**NCL – Nucleolin, Oryctolagus cuniculus**

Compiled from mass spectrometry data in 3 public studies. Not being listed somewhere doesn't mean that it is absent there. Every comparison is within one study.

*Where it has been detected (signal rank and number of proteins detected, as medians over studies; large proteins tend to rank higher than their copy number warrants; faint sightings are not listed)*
- heart left ventricle; no. 340 of 4300 (1 study)
- liver; no. 220 of 1100 (1 study)
- liver (Oryctolagus cuniculus with Rabbit haemorrhagic disease virus); no. 320 of 1200 (1 study)

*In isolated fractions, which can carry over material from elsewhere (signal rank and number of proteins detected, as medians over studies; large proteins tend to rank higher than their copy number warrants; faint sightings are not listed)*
- brain, extracellular vesicles; no. 160 of 1600 (1 study)